== Pseudomonas phage phiKZ Q8SD67 (PHIKZ095) ==

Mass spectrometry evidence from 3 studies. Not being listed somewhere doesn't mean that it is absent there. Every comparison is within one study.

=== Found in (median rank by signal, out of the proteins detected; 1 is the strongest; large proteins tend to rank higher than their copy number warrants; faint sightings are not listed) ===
• cultured cells (Pseudomonas aeruginosa with Pseudomonas phage phiKZ); no. 540 of 3000 (2 studies, 130 to 950)
• cultured cells; no. 1900 of 3300 (1 study)

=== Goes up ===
• phiKZ infection (5 min) vs uninfected, without Juk [Pseudomonas aeruginosa cells grown in culture]: 4.5-fold (n=3)

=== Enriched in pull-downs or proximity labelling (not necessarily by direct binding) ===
• virion-packaged gp95-FLAG pull-down vs mNeonGreen-FLAG pull-down [anti-FLAG pull-downs from Pseudomonas aeruginosa PAO1 cells infected with phage phiKZ for 15 min]: quantified only in gp95 virion (n=3)